## Transcription termination/antitermination protein NusG (nusG), Akkermansia muciniphila

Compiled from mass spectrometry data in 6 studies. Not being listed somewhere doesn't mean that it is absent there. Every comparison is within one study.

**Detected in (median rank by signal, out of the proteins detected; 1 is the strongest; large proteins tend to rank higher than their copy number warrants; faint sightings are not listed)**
cultured cells	no. 170 of 1400 (4 studies, 66 to 220)
feces (Mus musculus with Bacteroides caecimuris with Akkermansia muciniphila)	no. 1800 of 3900 (1 study)

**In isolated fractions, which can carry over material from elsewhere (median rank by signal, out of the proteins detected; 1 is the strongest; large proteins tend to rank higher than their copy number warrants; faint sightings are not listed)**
cultured cells, extracellular vesicles	no. 260 of 1200 (1 study)
cultured cells, EV-free supernatant	no. 250 of 1000 (1 study)

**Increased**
feces of gnotobiotic mice colonized with Bacteroides caecimuris; added Akkermansia muciniphila vs Bacteroides caecimuris alone, in control mice: quantified only in wild type, +Akkermansia (n=6)
feces of gnotobiotic mice colonized with Bacteroides caecimuris; added Akkermansia muciniphila vs Bacteroides caecimuris alone, in Hsp60-deleted mice: quantified only in Hsp60 deletion, +Akkermansia (n=6)